## DBT (Lipoamide acyltransferase component of branched-chain alpha-keto acid dehydrogenase complex, mitochondrial), Bos taurus [P11181]

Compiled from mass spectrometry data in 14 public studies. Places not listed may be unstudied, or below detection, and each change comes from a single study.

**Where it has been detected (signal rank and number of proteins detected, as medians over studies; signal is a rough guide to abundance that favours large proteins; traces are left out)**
kidney	no. 360 of 5200 (1 study)
8-12 cell embryo	no. 690 of 1600 (1 study)
granulosa cells	no. 1100 of 4100 (1 study)
4-6 cell embryo	no. 720 of 1600 (1 study)
arcuate nucleus	no. 1300 of 4300 (1 study)
embryo	no. 870 of 1700 (1 study)
cerebral cortex	no. 820 of 1200 (1 study)
blastocyst	no. 1100 of 2200 (2 studies, 950 to 1200)
rumen epithelium	no. 1300 of 3000 (1 study)
testis	no. 1900 of 4400 (1 study)
anterior pituitary	no. 2100 of 3800 (1 study)
myoblasts	no. 2600 of 4800 (1 study)

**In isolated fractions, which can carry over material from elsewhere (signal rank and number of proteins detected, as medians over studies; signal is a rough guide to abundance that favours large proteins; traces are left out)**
heart, mitochondria	no. 180 of 3500 (1 study)
liver, membranes	no. 240 of 1000 (1 study)

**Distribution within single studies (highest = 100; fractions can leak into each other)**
oviduct decellularized extracellular matrix 100, endometrium decellularized extracellular matrix 51, ovarian cortex decellularized extracellular matrix 47, ovarian medulla decellularized extracellular matrix 37

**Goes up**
conventional differentiation medium vs undifferentiated myoblasts in myoblast medium — primary bovine myoblast lines derived from skeletal muscle and expanded in culture — 2.5-fold (n=2)

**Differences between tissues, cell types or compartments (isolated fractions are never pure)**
endometrium vs oviduct — Bos taurus decellularized extracellular matrix — 2-fold lower (n=10)